**At5g38660 – Uncharacterized protein At5g38660 in Arabidopsis thaliana [AT5G38660]**

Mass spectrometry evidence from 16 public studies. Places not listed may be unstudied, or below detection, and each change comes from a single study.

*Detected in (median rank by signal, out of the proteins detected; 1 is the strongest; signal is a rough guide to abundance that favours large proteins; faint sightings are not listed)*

- rosette [#250 of 4600 (2 studies, 220 to 280)]
- shoot [#810 of 6100 (2 studies, 470 to 1200)]
- leaf epidermis (Arabidopsis thaliana with Fusarium graminearum) [#640 of 3600 (1 study)]
- seedling [#900 of 4500 (8 studies, middle half 820 to 1100)]
- leaf epidermis [#920 of 3700 (1 study)]
- seedling (Arabidopsis thaliana with Actinacidiphila cocklensis) [#740 of 2400 (1 study)]
- seedling (Arabidopsis thaliana with Actinacidiphila bryophytorum) [#750 of 2400 (1 study)]

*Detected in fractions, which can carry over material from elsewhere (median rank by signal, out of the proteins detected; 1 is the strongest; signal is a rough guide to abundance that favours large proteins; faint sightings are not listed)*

- leaf, membranes [#320 of 1500 (1 study)]
- leaf, cell wall [#640 of 2300 (1 study)]

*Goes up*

- whole seedlings of Arabidopsis thaliana Col-0 grown 3 days in the dark | 48 h white light vs 0 h (etiolated) | 1.8x (n=3)
- whole seedlings of Arabidopsis thaliana Col-0 grown 3 days in the dark | 72 h white light vs 0 h (etiolated) | 3.8x (n=3)
- whole seedlings of Arabidopsis thaliana Col-0 grown 3 days in the dark | 96 h white light vs 0 h (etiolated) | 3.7x (n=3)

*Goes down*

- 3-day-old Arabidopsis thaliana seedlings | bpg2 mutant with heterozygous uS10c deletion vs wild type | 1.7x (n=3)
- Arabidopsis thaliana Col-0 plants | nitrogen starvation vs control with nitrogen | 6.2x (n=4)
- Arabidopsis thaliana plants | carbon starvation vs control with carbon, in atg5 knockout | 46x (n=4)
- Arabidopsis thaliana plants | carbon starvation vs control with carbon, in atg7 knockout | quantified only in atg7 control (n=4)

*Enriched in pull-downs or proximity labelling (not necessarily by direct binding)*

- anti-GFP pull-downs from three-week-old Arabidopsis thaliana plants | SWP73A-YFP pull-down vs YFP-only control | 2.9x (n=6)
- anti-GFP pull-downs from three-week-old Arabidopsis thaliana plants | SWP73B-YFP pull-down vs YFP-only control | 3x (n=6)